C4B63_18g173 (Uncharacterized protein), Trypanosoma cruzi [A0A2V2VKA9]

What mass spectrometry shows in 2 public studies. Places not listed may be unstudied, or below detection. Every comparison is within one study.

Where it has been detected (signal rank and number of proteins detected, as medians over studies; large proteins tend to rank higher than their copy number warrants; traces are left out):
- cultured cells (Trypanosoma cruzi with Rattus norvegicus) | no. 1600 of 3100 (1 study)
- cultured cells | no. 1900 of 3200 (1 study)

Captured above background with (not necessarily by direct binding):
- anti-eIF4E4 IP vs control IgG IP, nutritional stress, in immunoprecipitates from Trypanosoma cruzi Dm28c epimastigote lysates: quantified only in eIF4E4 stress (n=2)
- eIF4E3-GFP pull-down vs GFP alone, nutritional stress, in tag pull-downs from Trypanosoma cruzi Dm28c epimastigotes expressing GFP-tagged proteins: quantified only in E3-GFP stress (n=3)